== 10-formyltetrahydrofolate dehydrogenase (ALDH1L1) in Equus caballus ==

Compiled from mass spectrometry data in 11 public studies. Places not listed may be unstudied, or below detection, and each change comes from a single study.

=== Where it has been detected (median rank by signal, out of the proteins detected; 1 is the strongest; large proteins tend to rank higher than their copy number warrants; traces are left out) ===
* synovial fluid: #90 of 670 (1 study)
* myofibroblasts: #380 of 3200 (1 study)
* left atrium: #560 of 3100 (3 studies, 510 to 830)
* uterine fluid: #190 of 360 (1 study)
* right atrium: #670 of 3900 (2 studies, 530 to 820)
* left ventricle: #670 of 3600 (2 studies, 540 to 800)
* right ventricle: #810 of 4600 (1 study)
* deep digital flexor tendon: #780 of 3900 (1 study)
* articular cartilage: #730 of 3000 (1 study)
* dental pulp: #420 of 880 (1 study)
* superficial digital flexor tendon: #970 of 4600 (1 study)
* common digital extensor tendon: #1200 of 3800 (1 study)
* endometrium: #910 of 2000 (1 study)

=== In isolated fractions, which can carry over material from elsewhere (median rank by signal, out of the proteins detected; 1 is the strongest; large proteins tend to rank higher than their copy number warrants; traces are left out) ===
* synovial fluid, depleted of abundant proteins: #83 of 280 (1 study)

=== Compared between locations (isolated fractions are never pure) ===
* Equus caballus | deep digital flexor tendon vs common digital extensor tendon | 1.6-fold higher (n=19)